**ywhB (2-hydroxymuconate tautomerase), Bacillus subtilis [P70994]**

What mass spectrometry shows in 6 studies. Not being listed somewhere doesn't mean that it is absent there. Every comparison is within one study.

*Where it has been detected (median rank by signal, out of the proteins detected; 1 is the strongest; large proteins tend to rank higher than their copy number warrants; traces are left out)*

  cultured cells; rank 760 of 1700 (5 studies, 560 to 1200)
  pellicle biofilm; rank 1700 of 2500 (1 study)

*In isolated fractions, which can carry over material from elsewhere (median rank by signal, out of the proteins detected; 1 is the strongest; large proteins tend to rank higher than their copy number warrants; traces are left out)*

  cultured cells, soluble fraction; rank 380 of 1700 (1 study)

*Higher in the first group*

  3% ethanol (60 min) vs untreated, in Bacillus subtilis PY79 wild-type cells: 3.6-fold (n=3)
  3% ethanol (60 min) vs untreated, in stressosome deletion strain, in Bacillus subtilis PY79 cells with clean deletion of rsbRA-rsbS and all other stressosome components: 2.7-fold (n=3)
  3% ethanol (60 min) vs untreated, in rsbRA/rsbS stop-codon strain, in Bacillus subtilis PY79 cells with stop codons in rsbRA and rsbS and deletion of other stressosome components: 4.1-fold (n=3)
  rsbRA and rsbS stop codons with other stressosome component deletions vs wild type, untreated, in Bacillus subtilis PY79 cells with stop codons in rsbRA and rsbS and deletion of other stressosome components vs Bacillus subtilis PY79 wild-type cells: 2-fold (n=3)
  transition phase vs late exponential phase, (p)ppGpp0 mutant, in Bacillus subtilis 168 cells grown in LB: 2.1-fold (n=4)
  32 h vs 8 h of biofilm growth, in pellicle biofilm of Bacillus subtilis NCIB 3610: 2.5-fold (n=3)